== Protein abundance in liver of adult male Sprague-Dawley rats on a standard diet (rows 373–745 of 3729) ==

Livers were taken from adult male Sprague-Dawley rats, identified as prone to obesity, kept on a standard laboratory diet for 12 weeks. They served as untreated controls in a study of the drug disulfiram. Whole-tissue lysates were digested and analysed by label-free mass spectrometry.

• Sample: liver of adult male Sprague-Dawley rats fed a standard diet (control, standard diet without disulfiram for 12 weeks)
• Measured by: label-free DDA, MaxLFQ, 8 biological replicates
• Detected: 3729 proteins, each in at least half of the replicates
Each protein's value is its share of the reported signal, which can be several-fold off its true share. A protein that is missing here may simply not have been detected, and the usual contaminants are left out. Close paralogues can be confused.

373. Hmgb1, High mobility group protein B1  480 ppm
374. Gda, Guanine deaminase  480 ppm
375. Urad, 2-oxo-4-hydroxy-4-carboxy-5-ureidoimidazoline decarboxylase  470 ppm
376. Cbs, Cystathionine beta-synthase  470 ppm
377. Pdia5, Protein disulfide-isomerase A5  470 ppm
378. Ndrg2, Protein NDRG2  470 ppm
379. Cox6a1, Cytochrome c oxidase subunit 6A1, mitochondrial  470 ppm
380. Gsta4, Glutathione S-transferase alpha-4  460 ppm
381. Sds, L-serine dehydratase/L-threonine deaminase  460 ppm
382. Cct2, T-complex protein 1 subunit beta  460 ppm
383. Prdx3, Thioredoxin-dependent peroxide reductase, mitochondrial  460 ppm
384. Ca2, Carbonic anhydrase 2  460 ppm
385. Atp1a1, Sodium/potassium-transporting ATPase subunit alpha-1  450 ppm
386. Ndufa4  450 ppm
387. Gc, Vitamin D-binding protein  450 ppm
388. Cpt2, Carnitine O-palmitoyltransferase 2, mitochondrial  450 ppm
389. Gsta2, Glutathione S-transferase alpha-2  450 ppm
390. Pccb  450 ppm
391. Hyi, Hydroxypyruvate isomerase  450 ppm
392. Hacl1, 2-hydroxyacyl-CoA lyase 1  450 ppm
393. Sec31a, Protein transport protein Sec31A  450 ppm
394. Fgg, Fibrinogen gamma chain  450 ppm
395. Rps12, Small ribosomal subunit protein eS12  440 ppm
396. Fahd2a, Oxaloacetate tautomerase Fahd2a, mitochondrial  440 ppm
397. Rpl7a, Large ribosomal subunit protein eL8  440 ppm
398. Arhgdia, Rho GDP-dissociation inhibitor 1  440 ppm
399. Ddost, Dolichyl-diphosphooligosaccharide--protein glycosyltransferase 48 kDa subunit  440 ppm
400. Hyou1, Hypoxia up-regulated protein 1  440 ppm
401. Dstn, Destrin  440 ppm
402. Sucla2, Succinyl-CoA ligase subunit beta  440 ppm
403. Slc25a20  440 ppm
404. Ppa2, inorganic diphosphatase  440 ppm
405. Cct6a, T-complex protein 1 subunit zeta  440 ppm
406. Gk, Glycerol kinase  430 ppm
407. Rps2, Small ribosomal subunit protein uS5  430 ppm
408. Taldo1, Transaldolase  430 ppm
409. Xdh, Xanthine dehydrogenase/oxidase  430 ppm
410. Afmid, Kynurenine formamidase  430 ppm
411. Atp5me, ATP synthase F(0) complex subunit e, mitochondrial  430 ppm
412. Mccc2, Methylcrotonoyl-CoA carboxylase beta chain, mitochondrial  430 ppm
413. Slc25a3, Solute carrier family 25 member 3  430 ppm
414. Pabpc1, Polyadenylate-binding protein 1  420 ppm
415. Bhmt2, S-methylmethionine--homocysteine S-methyltransferase BHMT2  420 ppm
416. Lactb, Serine beta-lactamase-like protein LACTB, mitochondrial  420 ppm
417. Rps8, Small ribosomal subunit protein eS8  420 ppm
418. Alad, Delta-aminolevulinic acid dehydratase  410 ppm
419. Rps18, Small ribosomal subunit protein uS13  410 ppm
420. Retsat, All-trans-retinol 13,14-reductase  410 ppm
421. Gstk1, Glutathione S-transferase kappa 1  410 ppm
422. Atp5pf, ATP synthase peripheral stalk subunit F6, mitochondrial  410 ppm
423. Acy1a, Aminoacylase-1A  410 ppm
424. Rpl11, Large ribosomal subunit protein uL5  410 ppm
425. Bckdha, 2-oxoisovalerate dehydrogenase subunit alpha, mitochondrial  400 ppm
426. Acsm5, Acyl-coenzyme A synthetase ACSM5, mitochondrial  400 ppm
427. Oat, Ornithine aminotransferase, mitochondrial  400 ppm
428. Asgr1, Asialoglycoprotein receptor 1  400 ppm
429. Ca1, Carbonic anhydrase 1  400 ppm
430. Rpl7, Large ribosomal subunit protein uL30  400 ppm
431. Acss3, Acyl-CoA synthetase short-chain family member 3, mitochondrial  400 ppm
432. Actc1, Actin, alpha cardiac muscle 1  400 ppm
433. Eif4a1, RNA helicase  400 ppm
434. Lman1, Lectin, mannose-binding, 1  390 ppm
435. Ahsg, Alpha-2-HS-glycoprotein  390 ppm
436. Faah, Fatty-acid amide hydrolase 1  390 ppm
437. Coq8a, Atypical kinase COQ8A, mitochondrial  390 ppm
438. Ptbp1, Polypyrimidine tract-binding protein 1  390 ppm
439. Acaca, Acetyl-CoA carboxylase 1  390 ppm
440. Rps7, Small ribosomal subunit protein eS7  390 ppm
441. Gamt, Guanidinoacetate N-methyltransferase  390 ppm
442. Adhfe1, Hydroxyacid-oxoacid transhydrogenase, mitochondrial  380 ppm
443. Nsdhl, Sterol-4-alpha-carboxylate 3-dehydrogenase, decarboxylating  380 ppm
444. Cct3, T-complex protein 1 subunit gamma  380 ppm
445. Tgm2, Protein-glutamine gamma-glutamyltransferase 2  380 ppm
446. Gpt, Alanine aminotransferase 1  380 ppm
447. Tmt1b, Thiol S-methyltransferase TMT1B  380 ppm
448. Cox6b1, Cytochrome c oxidase subunit 6B1  370 ppm
449. Prodh2, Hydroxyproline dehydrogenase  370 ppm
450. Dcxr, L-xylulose reductase  370 ppm
451. Pdhb, Pyruvate dehydrogenase E1 component subunit beta, mitochondrial  370 ppm
452. Cct5, T-complex protein 1 subunit epsilon  370 ppm
453. Ndufv1, NADH dehydrogenase [ubiquinone] flavoprotein 1, mitochondrial  370 ppm
454. Cct8, T-complex protein 1 subunit theta  370 ppm
455. Dhrs4, Dehydrogenase/reductase SDR family member 4  370 ppm
456. Serpina3c, Serine (or cysteine) proteinase inhibitor, clade A, member 3C  370 ppm
457. Acad9, Complex I assembly factor ACAD9, mitochondrial  370 ppm
458. Dbt, Dihydrolipoamide acetyltransferase component of pyruvate dehydrogenase complex  370 ppm
459. Ptms, Parathymosin  370 ppm
460. Lrrc59, Leucine-rich repeat-containing protein 59  360 ppm
461. Gstt3  360 ppm
462. Qprt, Nicotinate-nucleotide pyrophosphorylase [carboxylating]  360 ppm
463. Vdac2, Non-selective voltage-gated ion channel VDAC2  360 ppm
464. Mccc1, Methylcrotonoyl-CoA carboxylase subunit alpha, mitochondrial  360 ppm
465. Ugt2b37, UDP-glucuronosyltransferase  360 ppm
466. Eci3, Enoyl-CoA delta isomerase 2  360 ppm
467. Rpl5, Large ribosomal subunit protein uL18  360 ppm
468. Gsto1, Glutathione S-transferase omega-1  360 ppm
469. Uggt1, UDP-glucose:glycoprotein glucosyltransferase 1  360 ppm
470. Rpl23a, Large ribosomal subunit protein uL23  360 ppm
471. Atl3, Atlastin-3  350 ppm
472. Vcl, Vinculin  350 ppm
473. Cyp27a1, Sterol 26-hydroxylase, mitochondrial  350 ppm
474. Trap1, Heat shock protein 75 kDa, mitochondrial  350 ppm
475. Kynu, Kynureninase  350 ppm
476. Gstm7, Glutathione S-transferase  350 ppm
477. Gcsh, Glycine cleavage system H protein, mitochondrial  350 ppm
478. Apob, Apolipoprotein B-100  350 ppm
479. Agmat, Guanidino acid hydrolase, mitochondrial  350 ppm
480. Serpina3n, Serine protease inhibitor A3N  350 ppm
481. Hp, Haptoglobin  350 ppm
482. Eci2, Enoyl-CoA delta isomerase 2  350 ppm
483. Arf1/Arf3/Arf2, ADP-ribosylation factor 1  340 ppm
484. Rpl8, Large ribosomal subunit protein uL2  340 ppm
485. Pon3, Serum paraoxonase/lactonase 3  340 ppm
486. Rpl15, Large ribosomal subunit protein eL15  340 ppm
487. C4, Complement C4  340 ppm
488. Dhfr, Dihydrofolate reductase  330 ppm
489. Uqcrfs1, Cytochrome b-c1 complex subunit Rieske, mitochondrial  330 ppm
490. Dpp3, Dipeptidyl peptidase 3  330 ppm
491. Ncl, Nucleolin  330 ppm
492. Ddah1, N(G),N(G)-dimethylarginine dimethylaminohydrolase 1  330 ppm
493. Ppp2r1a, Protein phosphatase 2 scaffold subunit A alpha  330 ppm
494. Rpl17, Large ribosomal subunit protein uL22  330 ppm
495. Rpl12, Large ribosomal subunit protein uL11  330 ppm
496. Actr3, Actin-related protein 3  330 ppm
497. Rdx, Radixin  330 ppm
498. Dpp4, Dipeptidyl peptidase 4  330 ppm
499. Dlat, Dihydrolipoyllysine-residue acetyltransferase component of pyruvate dehydrogenase complex, mitochondrial  330 ppm
500. Myl6, Myosin light polypeptide 6  330 ppm
501. Ywhag, 14-3-3 protein gamma  330 ppm
502. Ddx5, Probable ATP-dependent RNA helicase DDX5  330 ppm
503. Echdc2, Enoyl CoA hydratase domain containing 2  320 ppm
504. Tars1, Threonine--tRNA ligase 1, cytoplasmic  320 ppm
505. Erp44  320 ppm
506. Serpina3l, Serine protease inhibitor A3L  320 ppm
507. Mmut, Methylmalonyl-CoA mutase, mitochondrial  320 ppm
508. Pdha1, Pyruvate dehydrogenase E1 component subunit alpha, somatic form, mitochondrial  320 ppm
509. Tecr, Very-long-chain enoyl-CoA reductase  320 ppm
510. Pdcd6ip, Programmed cell death 6-interacting protein  320 ppm
511. Ndufa10, NADH dehydrogenase [ubiquinone] 1 alpha subcomplex subunit 10, mitochondrial  320 ppm
512. Rps19, Small ribosomal subunit protein eS19  320 ppm
513. Rpl13, Large ribosomal subunit protein eL13  320 ppm
514. Tmsb4x, Thymosin beta-4  310 ppm
515. Eef1d, Elongation factor 1-delta  310 ppm
516. Rps10, Small ribosomal subunit protein eS10  310 ppm
517. Atox1, Copper transport protein ATOX1  310 ppm
518. Ddx3y  310 ppm
519. Cox5b, Cytochrome c oxidase subunit 5B, mitochondrial  310 ppm
520. Acadsb, Short/branched chain specific acyl-CoA dehydrogenase, mitochondrial  310 ppm
521. Wdr1, WD repeat-containing protein 1  310 ppm
522. Cand1, Cullin-associated NEDD8-dissociated protein 1  300 ppm
523. Immt, MICOS complex subunit Mic60  300 ppm
524. Ctsb, Cathepsin B  300 ppm
525. Aars1, Alanine--tRNA ligase, cytoplasmic  300 ppm
526. Aprt, Adenine phosphoribosyltransferase  300 ppm
527. Fmo1, Flavin-containing monooxygenase 1  300 ppm
528. Papss2, 3'-phosphoadenosine 5'-phosphosulfate synthase 2  300 ppm
529. Rps20, Small ribosomal subunit protein uS10  300 ppm
530. Hsd17b6, Hydroxysteroid (17-beta) dehydrogenase 6  300 ppm
531. Acad11, Acyl-CoA dehydrogenase family member 11  300 ppm
532. Plg, Plasminogen  300 ppm
533. Maoa, Amine oxidase [flavin-containing] A  300 ppm
534. Sar1b, Small COPII coat GTPase SAR1B  300 ppm
535. Tcp1, T-complex protein 1 subunit alpha  300 ppm
536. Nampt, Nicotinamide phosphoribosyltransferase  300 ppm
537. Rpl18, Large ribosomal subunit protein eL18  300 ppm
538. Dync1h1, Cytoplasmic dynein 1 heavy chain 1  290 ppm
539. Cp, Ceruloplasmin  290 ppm
540. Acot2, Acyl-coenzyme A thioesterase 2, mitochondrial  290 ppm
541. Calu, Calumenin  290 ppm
542. Sec14l4, SEC14-like lipid binding 4  290 ppm
543. Copb1, Coatomer subunit beta  290 ppm
544. Hnrnpl, Heterogeneous nuclear ribonucleoprotein L  290 ppm
545. Ndufs2, NADH dehydrogenase [ubiquinone] iron-sulfur protein 2, mitochondrial  290 ppm
546. Rpl26, Large ribosomal subunit protein uL24  290 ppm
547. Rpl31, Large ribosomal subunit protein eL31  290 ppm
548. Nit1, Deaminated glutathione amidase  290 ppm
549. Hao2, 2-Hydroxyacid oxidase 2  290 ppm
550. Rps9, Small ribosomal subunit protein uS4  280 ppm
551. Scly, Selenocysteine lyase  280 ppm
552. Rps6, Small ribosomal subunit protein eS6  280 ppm
553. Sec23a, Protein transport protein SEC23  280 ppm
554. Lrpprc, Leucine-rich PPR motif-containing protein, mitochondrial  280 ppm
555. Psmd2, 26S proteasome non-ATPase regulatory subunit 2  280 ppm
556. Ptgr1, Prostaglandin reductase 1  280 ppm
557. Cs, Citrate synthase, mitochondrial  280 ppm
558. Atp2a2, Sarcoplasmic/endoplasmic reticulum calcium ATPase 2  280 ppm
559. Cmpk1, UMP-CMP kinase  280 ppm
560. Msn, Moesin  280 ppm
561. Cpq, Carboxypeptidase Q  280 ppm
562. Gclc, Glutamate--cysteine ligase catalytic subunit  280 ppm
563. Cap1, Adenylyl cyclase-associated protein 1  280 ppm
564. Cct7, T-complex protein 1 subunit eta  270 ppm
565. Nherf1, Na(+)/H(+) exchange regulatory cofactor NHE-RF1  270 ppm
566. Ctsc, Dipeptidyl peptidase 1  270 ppm
567. Rps14, Small ribosomal subunit protein uS11  270 ppm
568. Vim, Vimentin  270 ppm
569. Kpnb1, Importin subunit beta-1  270 ppm
570. Aldh5a1, Succinate-semialdehyde dehydrogenase, mitochondrial  270 ppm
571. Cyc1, Cytochrome c-1  270 ppm
572. Stip1, Stress-induced-phosphoprotein 1  270 ppm
573. Ctnna1, Catenin alpha-1  270 ppm
574. Enpp1, Ectonucleotide pyrophosphatase/phosphodiesterase family member 1  270 ppm
575. Hdhd3  270 ppm
576. Akr7a3, Aldo-keto reductase family 7 member A3  260 ppm
577. Flna  260 ppm
578. Hspa4, Heat shock 70 kDa protein 4  260 ppm
579. Ehd3, EH domain-containing protein 3  260 ppm
580. Rpl10, Large ribosomal subunit protein uL16  260 ppm
581. Ap2a2, AP-2 complex subunit alpha-2  260 ppm
582. Hnrnpm, Heterogeneous nuclear ribonucleoprotein M  260 ppm
583. Nans, N-acetylneuraminate-9-phosphate synthase  260 ppm
584. Glul, Glutamine synthetase  260 ppm
585. Copa, Coatomer subunit alpha  260 ppm
586. Tpt1, Translationally-controlled tumor protein  260 ppm
587. Kmo, Kynurenine 3-monooxygenase  260 ppm
588. Rnh1, Ribonuclease inhibitor  260 ppm
589. Npm1, Nucleophosmin  250 ppm
590. Psme2, Proteasome activator complex subunit 2  250 ppm
591. Tuba4a, Tubulin alpha-4A chain  250 ppm
592. Uqcrh, Cytochrome b-c1 complex subunit 6, mitochondrial  250 ppm
593. Fdps, Farnesyl pyrophosphate synthase  250 ppm
594. Cox6c2, Cytochrome c oxidase subunit 6C-2  250 ppm
595. Pgls, 6-phosphogluconolactonase  250 ppm
596. Iah1, Isoamyl acetate-hydrolyzing esterase 1 homolog  250 ppm
597. Cct4, T-complex protein 1 subunit delta  250 ppm
598. Rps17, Small ribosomal subunit protein eS17  250 ppm
599. H6pd, GDH/6PGL endoplasmic bifunctional protein  250 ppm
600. Vdac3, Non-selective voltage-gated ion channel VDAC3  240 ppm
601. Rps11, Small ribosomal subunit protein uS17  240 ppm
602. Hnrnph1, Heterogeneous nuclear ribonucleoprotein H  240 ppm
603. Ndufb10, NADH dehydrogenase [ubiquinone] 1 beta subcomplex subunit 10  240 ppm
604. Rps5, Small ribosomal subunit protein uS7  240 ppm
605. Psma7, Proteasome subunit alpha type-7  240 ppm
606. Macroh2a1, Core histone macro-H2A.1  240 ppm
607. Serpinc1, Antithrombin-III  240 ppm
608. LOC685596, Cytochrome b-c1 complex subunit 7  240 ppm
609. Ak3, GTP:AMP phosphotransferase AK3, mitochondrial  240 ppm
610. Eif3a, Eukaryotic translation initiation factor 3 subunit A  240 ppm
611. Cyp2d10, Cytochrome P450 2D10  240 ppm
612. Nln, Neurolysin, mitochondrial  240 ppm
613. Acox3, Acyl-coenzyme A oxidase  240 ppm
614. Atp5mg, ATP synthase F(0) complex subunit g, mitochondrial  240 ppm
615. Psma5, Proteasome subunit alpha type-5  240 ppm
616. Csad, Cysteine sulfinic acid decarboxylase  240 ppm
617. Gss, Glutathione synthetase  240 ppm
618. Iars2, Isoleucine--tRNA ligase, mitochondrial  240 ppm
619. Ddc, Aromatic-L-amino-acid decarboxylase  230 ppm
620. Ugt1a1  230 ppm
621. Prkcsh, Glucosidase 2 subunit beta  230 ppm
622. Ugt2b1, UDP-glucuronosyltransferase 2B1  230 ppm
623. Anp32a, Acidic leucine-rich nuclear phosphoprotein 32 family member A  230 ppm
624. Aldh1a7, Aldehyde dehydrogenase, cytosolic 1  230 ppm
625. Cndp2, Cytosolic non-specific dipeptidase  230 ppm
626. Rps25, Small ribosomal subunit protein eS25  230 ppm
627. Hint2, Histidine triad nucleotide binding protein 2  230 ppm
628. H2az1, Histone H2A.Z  230 ppm
629. Ndufs3, NADH dehydrogenase [ubiquinone] iron-sulfur protein 3, mitochondrial  230 ppm
630. Eef1b2, Elongation factor 1-beta  230 ppm
631. Sult2a1, Sulfotransferase 2A1  230 ppm
632. Ndufa9, NADH dehydrogenase [ubiquinone] 1 alpha subcomplex subunit 9, mitochondrial  230 ppm
633. Slc25a11, Mitochondrial 2-oxoglutarate/malate carrier protein  230 ppm
634. Atp5f1e, ATP synthase F(1) complex subunit epsilon, mitochondrial  230 ppm
635. Rps16, Small ribosomal subunit protein uS9  230 ppm
636. Apoa1, Apolipoprotein A-I  230 ppm
637. Mgst3, Microsomal glutathione S-transferase 3  230 ppm
638. Itih4, Inter-alpha-trypsin inhibitor heavy chain 4  230 ppm
639. Pyroxd2, Pyridine nucleotide-disulfide oxidoreductase domain-containing protein 2  230 ppm
640. Ctsd, Cathepsin D  220 ppm
641. Apmap, Adipocyte plasma membrane-associated protein  220 ppm
642. Rps15a, Small ribosomal subunit protein uS8  220 ppm
643. Crip2, Cysteine-rich protein 2  220 ppm
644. Cyp3a18, Cytochrome P450 3A18  220 ppm
645. Amt, Aminomethyltransferase  220 ppm
646. Oplah, 5-oxoprolinase  220 ppm
647. Rps13, Small ribosomal subunit protein uS15  220 ppm
648. Lman2, Lman2 protein  220 ppm
649. Atp5mf, ATP synthase F(0) complex subunit f, mitochondrial  220 ppm
650. Gstp1, Glutathione S-transferase P  220 ppm
651. As3mt, Arsenite methyltransferase  220 ppm
652. Ap1b1, AP-1 complex subunit beta-1  220 ppm
653. Lonp2, Lon protease homolog 2, peroxisomal  210 ppm
654. Msra, Mitochondrial peptide methionine sulfoxide reductase  210 ppm
655. Slc25a15, Mitochondrial ornithine transporter 1  210 ppm
656. Acnat2, Acyl-coenzyme A amino acid N-acyltransferase 2  210 ppm
657. Rbp4, Retinol-binding protein 4  210 ppm
658. Galk1, Galactokinase  210 ppm
659. Cyp8b1, Cytochrome P450 family 8 subfamily B member 1  210 ppm
660. Hibch, 3-hydroxyisobutyryl-CoA hydrolase, mitochondrial  210 ppm
661. Aadac, Arylacetamide deacetylase  210 ppm
662. A0A0G2JSV6  210 ppm
663. Dnajc3, DnaJ homolog subfamily C member 3  210 ppm
664. Fabp7, Fatty acid-binding protein, brain  210 ppm
665. Uso1, General vesicular transport factor p115  210 ppm
666. Cisd1, CDGSH iron-sulfur domain-containing protein 1  210 ppm
667. Rpl23, Large ribosomal subunit protein uL14  210 ppm
668. Pdzk1, Na(+)/H(+) exchange regulatory cofactor NHE-RF3  200 ppm
669. Fdxr, NADPH:adrenodoxin oxidoreductase, mitochondrial  200 ppm
670. Fkbp2, Peptidyl-prolyl cis-trans isomerase  200 ppm
671. Sec14l2, SEC14-like 2 (S. cerevisiae)  200 ppm
672. C1qbp, Complement component 1 Q subcomponent-binding protein, mitochondrial  200 ppm
673. Dpyd, Dihydropyrimidine dehydrogenase [NADP(+)]  200 ppm
674. Glo1, Lactoylglutathione lyase  200 ppm
675. Stt3a, Dolichyl-diphosphooligosaccharide--protein glycosyltransferase subunit STT3A  200 ppm
676. Sult1c2a, Sulfotransferase 1C2A  200 ppm
677. Hba-a3, Hemoglobin alpha, adult chain 3  200 ppm
678. Rab1A, Ras-related protein Rab-1A  200 ppm
679. Gcat, Glycine C-acetyltransferase  200 ppm
680. Igh-1a, Ig gamma-2B chain C region  200 ppm
681. Cyp4f4, Cytochrome P450 4F4  200 ppm
682. Kng1l1, T-kininogen 2  190 ppm
683. Pigr, Polymeric immunoglobulin receptor  190 ppm
684. Rbp1, Retinol-binding protein 1  190 ppm
685. Usp5, Ubiquitin carboxyl-terminal hydrolase  190 ppm
686. Ssr4, Translocon-associated protein subunit delta  190 ppm
687. Psma2, Proteasome subunit alpha type-2  190 ppm
688. Gne, Bifunctional UDP-N-acetylglucosamine 2-epimerase/N-acetylmannosamine kinase  190 ppm
689. Anxa3, Annexin A3  190 ppm
690. Mtarc2, Mitochondrial amidoxime reducing component 2  190 ppm
691. Sccpdh, Saccharopine dehydrogenase-like oxidoreductase  190 ppm
692. Gcn1, Stalled ribosome sensor GCN1  190 ppm
693. Lta4h, Leukotriene A-4 hydrolase  190 ppm
694. Lmnb1, Lamin-B1  190 ppm
695. Vps35, Vacuolar protein sorting-associated protein 35  190 ppm
696. Ran/Rasl2-9, GTP-binding nuclear protein Ran  190 ppm
697. Opa1, Dynamin-like GTPase OPA1, mitochondrial  190 ppm
698. Pon2, Serum paraoxonase/arylesterase 2  190 ppm
699. Hnrnpab, Heterogeneous nuclear ribonucleoprotein A/B  190 ppm
700. Capza2, F-actin-capping protein subunit alpha-2  190 ppm
701. Gsr, Glutathione reductase  190 ppm
702. Psmc4, 26S proteasome regulatory subunit 6B  190 ppm
703. Psmb1, Proteasome subunit beta type-1  190 ppm
704. Bsg, Basigin  180 ppm
705. Pcyt2, Ethanolamine-phosphate cytidylyltransferase  180 ppm
706. Txndc17, Thioredoxin domain-containing protein 17  180 ppm
707. Psma1, Proteasome subunit alpha type-1  180 ppm
708. Rpl19, Large ribosomal subunit protein eL19  180 ppm
709. Aox1, Aldehyde oxidase 1  180 ppm
710. Psmd11, 26S proteasome non-ATPase regulatory subunit 11  180 ppm
711. Cox7a2, Cytochrome c oxidase subunit 7A2, mitochondrial  180 ppm
712. Rab11b/Rab11a, Ras-related protein Rab-11B  180 ppm
713. Dsp, Desmoplakin  180 ppm
714. Coq9, Ubiquinone biosynthesis protein COQ9, mitochondrial  180 ppm
715. Serbp1, SERPINE1 mRNA-binding protein 1  180 ppm
716. Cald1, Non-muscle caldesmon  180 ppm
717. Carhsp1, Calcium-regulated heat stable protein 1  180 ppm
718. Adi1, Acireductone dioxygenase  180 ppm
719. Dnaja1, DnaJ homolog subfamily A member 1  180 ppm
720. Mogs, Mannosyl-oligosaccharide glucosidase  180 ppm
721. RGD1309350, 5-hydroxyisourate hydrolase  180 ppm
722. Hnrnpd, Heterogeneous nuclear ribonucleoprotein D0  180 ppm
723. Aldoa, Fructose-bisphosphate aldolase A  180 ppm
724. Rpl27, Large ribosomal subunit protein eL27  180 ppm
725. Hprt1, Hypoxanthine-guanine phosphoribosyltransferase  180 ppm
726. Rps26, Small ribosomal subunit protein eS26  180 ppm
727. Gstt1, Glutathione S-transferase theta-1  180 ppm
728. Tmed10, Transmembrane emp24 domain-containing protein 10  180 ppm
729. Slc4a1, Anion exchange protein  180 ppm
730. Psmd1, 26S proteasome non-ATPase regulatory subunit 1  180 ppm
731. Rpl22, Large ribosomal subunit protein eL22  180 ppm
732. Hebp1, Heme-binding protein 1  180 ppm
733. Atic, Bifunctional purine biosynthesis protein ATIC  180 ppm
734. Dhrs7l1, Dehydrogenase/reductase (SDR family) member 7  180 ppm
735. Bckdhb, 2-oxoisovalerate dehydrogenase subunit beta, mitochondrial  180 ppm
736. Vars1, Valine--tRNA ligase  180 ppm
737. Ppif, Peptidyl-prolyl cis-trans isomerase F, mitochondrial  180 ppm
738. Capzb, F-actin-capping protein subunit beta  180 ppm
739. Rps23, Small ribosomal subunit protein uS12  180 ppm
740. Hnrnpc, Heterogeneous nuclear ribonucleoprotein C  170 ppm
741. Actn1, Alpha-actinin-1  170 ppm
742. Me1, Malic enzyme  170 ppm
743. Spr, Sepiapterin reductase  170 ppm
744. Tpp2, Tripeptidyl-peptidase 2  170 ppm
745. Manf, Mesencephalic astrocyte-derived neurotrophic factor  170 ppm